Proteome differences between mouse splenic plasmacytoid dendritic cells and cDC2 dendritic cells [1-212 of 1272]

This comparison sets plasmacytoid dendritic cells (pDCs) against type 2 conventional dendritic cells (cDC2). Both were sorted by flow cytometry directly from the spleens of naive C57BL/6 mice. pDCs are specialised producers of type I interferon, while cDC2 mainly present antigen to CD4 T cells.

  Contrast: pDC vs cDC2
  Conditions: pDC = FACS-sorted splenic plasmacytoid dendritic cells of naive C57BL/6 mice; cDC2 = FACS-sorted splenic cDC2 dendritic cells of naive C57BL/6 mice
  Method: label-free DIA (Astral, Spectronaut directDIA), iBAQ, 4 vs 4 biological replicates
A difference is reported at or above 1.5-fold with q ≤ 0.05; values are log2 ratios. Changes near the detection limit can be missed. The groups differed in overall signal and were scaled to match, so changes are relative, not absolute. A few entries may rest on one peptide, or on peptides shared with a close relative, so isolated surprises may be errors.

Of 5743 proteins compared, 654 were higher and 618 lower in “pDC” than in “cDC2”.

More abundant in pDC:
Pir (Pirin): +5.8, q=5e-05; Lgals1 (Galectin-1): +5.4, q=0.005; Mctp2 (Multiple C2 and transmembrane domain-containing protein 2): +5.2, q=0.0008; Dusp9 (Q7Dual specificity protein phosphatase): +5.1, q=0.0003; Tcf4 (Transcription factor 4): +4.7, q=0.0006; Dap (Death-associated protein 1): +4.7, q=0.01; Tex2 (Testis-expressed protein 2): +4.6, q=7e-05; Pltp (Phospholipid transfer protein): +4.5, q=0.0003; Mzb1 (Marginal zone B- and B1-cell-specific protein): +4.3, q=0.03; Pacsin1 (Protein kinase C and casein kinase substrate in neurons protein 1): +4.1, q=4e-05; Tagln3 (Transgelin-3): +4.0, q=0.003; Rilpl1 (RILP-like protein 1): +4.0, q=0.004; Wfs1 (Wolframin): +4.0, q=0.0009; Ccdc81 (Coiled-coil domain-containing protein 81): +3.9, q=0.001; Sema4b (Semaphorin-4B): +3.9, q=0.002; Sh3bp4 (SH3 domain-binding protein 4): +3.8, q=0.002; Mtpn (Myotrophin): +3.7, q=0.02; Txndc17 (Thioredoxin domain-containing protein 17): +3.7, q=0.02; Cd209d (CD209 antigen-like protein D): +3.7, q=0.005; Bst2 (Bone marrow stromal antigen 2): +3.7, q=0.0008; Clec10a (C-type lectin domain family 10 member A): +3.7, q=4e-05; Pafah1b3 (Platelet-activating factor acetylhydrolase IB subunit alpha1): +3.6, q=0.002; Chdh (Choline dehydrogenase, mitochondrial): +3.6, q=3e-06.
Ppm1e (Protein phosphatase 1E): +3.5, q=0.0006; Selenof (Selenoprotein F): +3.5, q=0.02; Pgls (6-phosphogluconolactonase): +3.4, q=0.002; Irf8 (Interferon regulatory factor 8): +3.4, q=0.0003; Ctsl (Procathepsin L): +3.3, q=0.002; Uchl1 (Ubiquitin carboxyl-terminal hydrolase isozyme L1): +3.3, q=0.04; Prorsd1 (Prolyl-tRNA synthetase associated domain-containing protein 1): +3.3, q=0.02; Rplp2 (Large ribosomal subunit protein P2): +3.3, q=0.03; Slc49a4 (Solute carrier family 49 member 4): +3.2, q=0.0004; Ndufv2 (NADH dehydrogenase [ubiquinone] flavoprotein 2, mitochondrial): +3.2, q=0.03; Eepd1 (Endonuclease/exonuclease/phosphatase family domain-containing protein 1): +3.2, q=0.003; Tagln2 (Transgelin-2): +3.2, q=0.01; Gas7 (Growth arrest-specific protein 7): +3.1, q=0.001; Cds1 (Phosphatidate cytidylyltransferase 1): +3.1, q=0.003; Ldhb (L-lactate dehydrogenase B chain): +3.1, q=5e-05; Npc2 (NPC intracellular cholesterol transporter 2): +3.0, q=0.006; Prdx5 (Peroxiredoxin-5, mitochondrial): +3.0, q=0.005; Dbi (Acyl-CoA-binding protein): +3.0, q=0.01; Pebp1 (Phosphatidylethanolamine-binding protein 1): +3.0, q=0.02; Thnsl2 (Threonine synthase-like 2): +3.0, q=0.004; Nucb2 (Nucleobindin-2): +3.0, q=4e-05; Atp5f1d (ATP synthase F(1) complex subunit delta, mitochondrial): +2.9, q=0.03; Rplp1 (Large ribosomal subunit protein P1): +2.9, q=0.02.
Rabgap1l (Rab GTPase-activating protein 1-like): +2.9, q=0.001; Cyb561a3 (Lysosomal membrane ascorbate-dependent ferrireductase CYB561A3): +2.9, q=0.001; Fam136a (Protein FAM136A): +2.9, q=0.04; Fads2 (Acyl-CoA 6-desaturase): +2.9, q=0.005; Snx18 (Sorting nexin-18): +2.9, q=5e-05; Rab33b (Ras-related protein Rab-33B): +2.8, q=6e-05; Cox6b1 (Cytochrome c oxidase subunit 6B1): +2.8, q=0.008; Sqle (Squalene monooxygenase): +2.8, q=0.005; Carhsp1 (Calcium-regulated heat stable protein 1): +2.7, q=0.01; Jpt1 (Jupiter microtubule associated homolog 1): +2.7, q=0.04; Abracl (Costars family protein ABRACL): +2.7, q=0.01; Txndc12 (Thioredoxin domain-containing protein 12): +2.7, q=0.05; Q8C3W1 (Uncharacterized protein C1orf198 homolog): +2.7, q=0.002; Mrpl12 (Large ribosomal subunit protein bL12m): +2.7, q=0.02; Hmgn3 (High mobility group nucleosome-binding domain-containing protein 3): +2.6, q=0.006; Hspe1 (10 kDa heat shock protein, mitochondrial): +2.6, q=0.009; B2m (Beta-2-microglobulin): +2.6, q=0.03; Cyb5b (Cytochrome b5 type B): +2.6, q=0.01; Ceacam2 (Cell adhesion molecule CEACAM2): +2.6, q=0.004; Fhit (Bis(5'-adenosyl)-triphosphatase): +2.6, q=0.001; Lsm3 (U6 snRNA-associated Sm-like protein LSm3): +2.6, q=0.05; Slc27a1 (Long-chain fatty acid transport protein 1): +2.6, q=0.0001; Uqcrh (Cytochrome b-c1 complex subunit 6, mitochondrial): +2.6, q=0.02.
Fkbp1a (Peptidyl-prolyl cis-trans isomerase FKBP1A): +2.5, q=0.01; Prodh (Proline dehydrogenase 1, mitochondrial): +2.5, q=0.01; Egfr (Epidermal growth factor receptor): +2.5, q=0.009; Q91V76 (Ester hydrolase C11orf54 homolog): +2.5, q=0.005; Atp5pf (ATP synthase peripheral stalk subunit F6, mitochondrial): +2.5, q=0.003; Ntpcr (Cancer-related nucleoside-triphosphatase homolog): +2.5, q=0.007; Runx2 (Runt-related transcription factor 2): +2.5, q=0.0001; Fggy (FGGY carbohydrate kinase domain-containing protein): +2.5, q=0.006; Atp1b1 (Sodium/potassium-transporting ATPase subunit beta-1): +2.5, q=0.001; Khk (Ketohexokinase): +2.5, q=0.01; Pafah1b2 (Platelet-activating factor acetylhydrolase IB subunit alpha2): +2.5, q=0.04; Hint1 (Adenosine 5'-monophosphoramidase HINT1): +2.5, q=0.01.

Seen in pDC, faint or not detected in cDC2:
Tmem221 (Transmembrane protein 221): 4/4 replicates; Mien1 (Migration and invasion enhancer 1): 4/4 replicates; Nek6 (Serine/threonine-protein kinase Nek6): 4/4 replicates; Paqr5 (Membrane progestin receptor gamma): 4/4 replicates; Q9D7E4 (UPF0449 protein C19orf25 homolog): 4/4 replicates; Tmem163 (Transmembrane protein 163): 4/4 replicates; Mdp1 (Magnesium-dependent phosphatase 1): 4/4 replicates; Man1c1 (Q6alpha-1,2-Mannosidase): 4/4 replicates; Csf2rb2 (Interleukin-3 receptor class 2 subunit beta): 4/4 replicates; Mgmt (Methylated-DNA--protein-cysteine methyltransferase): 4/4 replicates; Gipc3 (PDZ domain-containing protein GIPC3): 4/4 replicates; Pdzd4 (PDZ domain-containing protein 4): 4/4 replicates; Fyb2 (FYN-binding protein 2): 4/4 replicates.
Adam11 (Disintegrin and metalloproteinase domain-containing protein 11): 4/4 replicates; Maged1 (Melanoma-associated antigen D1): 4/4 replicates; Ttc19 (Tetratricopeptide repeat protein 19, mitochondrial): 4/4 replicates.

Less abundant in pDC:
Rab31 (Ras-related protein Rab-31): -4.9, q=0.002; Zbtb7b (Zinc finger and BTB domain-containing protein 7B): -4.3, q=0.001; Rad51ap1 (RAD51-associated protein 1): -4.0, q=0.0005; Rps6kc1 (Ribosomal protein S6 kinase delta-1): -3.9, q=0.003; Ndst1 (Bifunctional heparan sulfate N-deacetylase/N-sulfotransferase 1): -3.8, q=0.002; Ocrl (Inositol polyphosphate 5-phosphatase OCRL): -3.7, q=0.03; Ppp1r14a (Protein phosphatase 1 regulatory subunit 14A): -3.6, q=0.001; Lrrk2 (Leucine-rich repeat serine/threonine-protein kinase 2): -3.4, q=0.002; Kif4 (Chromosome-associated kinesin KIF4): -3.4, q=0.002; Nanp (N-acylneuraminate-9-phosphatase): -3.4, q=0.008; Anpep (Aminopeptidase N): -3.3, q=0.003; Dock4 (Dedicator of cytokinesis protein 4): -3.3, q=0.002; Top2a (DNA topoisomerase 2-alpha): -3.2, q=0.008; Cyp4f14 (Leukotriene-B4 omega-hydroxylase 3): -3.1, q=0.003; Rrm2 (Ribonucleoside-diphosphate reductase subunit M2): -3.1, q=0.001; Rrm1 (Ribonucleoside-diphosphate reductase large subunit): -3.1, q=0.006; Ifit2 (Interferon-induced protein with tetratricopeptide repeats 2): -3.0, q=0.002; Dock5 (Dedicator of cytokinesis protein 5): -3.0, q=0.006; Cd14 (Monocyte differentiation antigen CD14): -2.9, q=0.005; Pgap1 (GPI inositol-deacylase): -2.9, q=0.02.
Oas3 (2'-5'-oligoadenylate synthase 3): -2.8, q=0.009; Rbl1 (Retinoblastoma-like protein 1): -2.7, q=0.01; Cgas (Cyclic GMP-AMP synthase): -2.7, q=0.002; Rgs3 (Regulator of G-protein signaling 3): -2.7, q=0.01; Hfe (Hereditary hemochromatosis protein homolog): -2.7, q=0.005; Papss2 (Bifunctional 3'-phosphoadenosine 5'-phosphosulfate synthase 2): -2.7, q=0.006; Pclaf (PCNA-associated factor): -2.7, q=0.002; Adap1 (E9ArfGAP with dual PH domains 1): -2.6, q=0.0002; Cd40 (Tumor necrosis factor receptor superfamily member 5): -2.6, q=0.008; Hnrnpll (Heterogeneous nuclear ribonucleoprotein L-like): -2.6, q=0.005; Tgm2 (Protein-glutamine gamma-glutamyltransferase 2): -2.6, q=0.009; Zc3h3 (Zinc finger CCCH domain-containing protein 3): -2.6, q=0.002; Specc1l (Cytospin-A): -2.6, q=0.009; Parp10 (Protein mono-ADP-ribosyltransferase PARP10): -2.6, q=0.005; Tbc1d4 (TBC1 domain family member 4): -2.6, q=0.0006; Card9 (Caspase recruitment domain-containing protein 9): -2.6, q=0.003; Relb (Transcription factor RelB): -2.6, q=0.001; Mki67 (Proliferation marker protein Ki-67): -2.6, q=0.01; Ifit1 (Antiviral innate immune response effector IFIT1): -2.6, q=0.02; Appl2 (DCC-interacting protein 13-beta): -2.5, q=0.04.
Fscn1 (Fascin): -2.5, q=0.002; Alox12 (Polyunsaturated fatty acid lipoxygenase ALOX12): -2.5, q=0.04; Ckb (Creatine kinase B-type): -2.5, q=0.005; Otulinl (Inactive ubiquitin thioesterase OTULINL): -2.5, q=0.003; Fbxo45 (F-box/SPRY domain-containing protein 1): -2.5, q=0.003; Traf5 (TNF receptor-associated factor 5): -2.5, q=0.02; Dennd3 (DENN domain-containing protein 3): -2.4, q=0.007; Eno3 (Beta-enolase): -2.4, q=0.002; Akna (Microtubule organization protein AKNA): -2.4, q=0.02; Afdn (Afadin): -2.4, q=0.01; Uhrf1 (E3 ubiquitin-protein ligase UHRF1): -2.4, q=0.009; Tab2 (TGF-beta-activated kinase 1 and MAP3K7-binding protein 2): -2.4, q=0.03; Sash1 (SAM and SH3 domain-containing protein 1): -2.4, q=0.0008; Abcb1a (ATP-dependent translocase ABCB1): -2.4, q=0.006; Sh3pxd2b (SH3 and PX domain-containing protein 2B): -2.3, q=0.003; Mov10 (Putative helicase MOV-10): -2.3, q=0.01; Pram1 (PML-RARA-regulated adapter molecule 1): -2.3, q=0.005; Urb2 (E9Q7URB2 ribosome biogenesis 2 homolog (S. cerevisiae)): -2.3, q=0.03; Pex16 (Peroxisomal membrane protein PEX16): -2.3, q=0.004; Bcl2l14 (Apoptosis facilitator Bcl-2-like protein 14): -2.3, q=0.005.
Prkch (Protein kinase C eta type): -2.3, q=0.003; Ttf2 (Transcription termination factor 2): -2.3, q=0.01; Siglec1 (Sialoadhesin): -2.3, q=0.009; Traf1 (TNF receptor-associated factor 1): -2.3, q=0.004; Nemf (Ribosome quality control complex subunit NEMF): -2.3, q=0.002; Tinf2 (TERF1-interacting nuclear factor 2): -2.3, q=0.04; Lig1 (DNA ligase 1): -2.3, q=0.005; Rab37 (Ras-related protein Rab-37): -2.2, q=0.002; Rb1 (Retinoblastoma-associated protein): -2.2, q=0.01; Epb42 (Protein 4.2): -2.2, q=0.008; Pik3cb (Phosphatidylinositol 4,5-bisphosphate 3-kinase catalytic subunit beta isoform): -2.2, q=0.004; Hmg20b (SWI/SNF-related matrix-associated actin-dependent regulator of chromatin subfamily E member 1-related): -2.2, q=0.006; Usp36 (Ubiquitin carboxyl-terminal hydrolase 36): -2.2, q=0.05; Lcp2 (Lymphocyte cytosolic protein 2): -2.2, q=0.004; Rasal1 (RasGAP-activating-like protein 1): -2.2, q=0.001; Ercc6l (DNA excision repair protein ERCC-6-like): -2.2, q=0.01; Xdh (Xanthine dehydrogenase/oxidase): -2.2, q=0.04; Isg20 (Interferon-stimulated gene 20 kDa protein): -2.1, q=0.008; Abcg3 (ATP-binding cassette sub-family G member 3): -2.1, q=0.002; Itgax (Integrin alpha-X): -2.1, q=0.0001.

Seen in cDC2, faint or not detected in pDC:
Elk3 (ETS domain-containing protein Elk-3): 4/4 replicates; Tmod2 (Tropomodulin-2): 4/4 replicates; Batf3 (Basic leucine zipper transcriptional factor ATF-like 3): 4/4 replicates; Eps8 (Epidermal growth factor receptor kinase substrate 8): 4/4 replicates; Clec4a (C-type lectin domain family 4 member A): 4/4 replicates; Cadm3 (Cell adhesion molecule 3): 4/4 replicates; Ier3ip1 (Immediate early response 3-interacting protein 1): 4/4 replicates; Cdca8 (Borealin): 4/4 replicates; Cmtm6 (CKLF-like MARVEL transmembrane domain-containing protein 6): 4/4 replicates; Mreg (Melanoregulin): 4/4 replicates; Mis12 (Protein MIS12 homolog): 4/4 replicates; Tk1 (Thymidine kinase, cytosolic): 4/4 replicates; Rgs2 (Regulator of G-protein signaling 2): 4/4 replicates; Ddhd1 (Phospholipase DDHD1): 4/4 replicates; Tbc1d9 (TBC1 domain family member 9): 4/4 replicates; Mpig6b (Megakaryocyte and platelet inhibitory receptor G6b): 4/4 replicates; Nsl1 (Kinetochore-associated protein NSL1 homolog): 4/4 replicates; Nusap1 (Nucleolar and spindle-associated protein 1): 4/4 replicates.
Csgalnact2 (Chondroitin sulfate N-acetylgalactosaminyltransferase 2): 4/4 replicates; Tyms (Thymidylate synthase): 4/4 replicates; Kiaa1671 (Uncharacterized protein KIAA1671): 4/4 replicates; Avpi1 (Arginine vasopressin-induced protein 1): 4/4 replicates; P18532 (Ig heavy chain V region 1B43): 4/4 replicates; Cenph (Centromere protein H): 4/4 replicates; Kif11 (Kinesin-like protein KIF11): 4/4 replicates; Aurkb (Aurora kinase B): 4/4 replicates; Lpcat4 (Lysophospholipid acyltransferase LPCAT4): 4/4 replicates; Mapk11 (Mitogen-activated protein kinase 11): 4/4 replicates; Gps2 (G protein pathway suppressor 2): 4/4 replicates; Zbtb2 (Q3V3Zinc finger and BTB domain containing 2): 4/4 replicates; Rgs12 (Regulator of G-protein signaling 12): 4/4 replicates; Elk4 (ETS domain-containing protein Elk-4): 4/4 replicates; Cdk14 (Cyclin-dependent kinase 14): 4/4 replicates; Kctd5 (BTB/POZ domain-containing protein KCTD5): 4/4 replicates; C9orf72 (Guanine nucleotide exchange factor C9orf72 homolog): 4/4 replicates.

Proteins higher in pDCs include the lineage factors Tcf4 and Irf8, the pDC marker Bst2 (CD317) and Mzb1. Proteins higher in cDC2 include Cd14 and Clec4a, along with cell-cycle and DNA-synthesis proteins such as Top2a, Rrm1, Rrm2 and Tk1. This is consistent with splenic conventional dendritic cells dividing more often than pDCs.